Title: BBSome complex assembly protein BBS10 (BBS10), Homo sapiens

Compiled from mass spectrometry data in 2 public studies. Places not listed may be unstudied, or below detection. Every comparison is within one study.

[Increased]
- day 3 vs day 0 of neuronal induction, 2D culture, in human ReNcell neural stem cells differentiated into neurons: 1.4-fold (n=2)
- day 8 vs day 0 of neuronal induction, 2D culture, in human ReNcell neural stem cells differentiated into neurons: 1.7-fold (n=2)
- day 18 vs day 0 of neuronal induction, 2D culture, in human ReNcell neural stem cells differentiated into neurons: 1.8-fold (n=2)
- day 3 vs day 0 of neuronal induction, 3D culture, in human ReNcell neural stem cells differentiated into neurons: 1.6-fold (n=2); this study has 2 more such comparisons

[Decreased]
- CB039 (24 h) vs DMSO, in human HCT-116 colon cancer cells: 1.8-fold (n=4)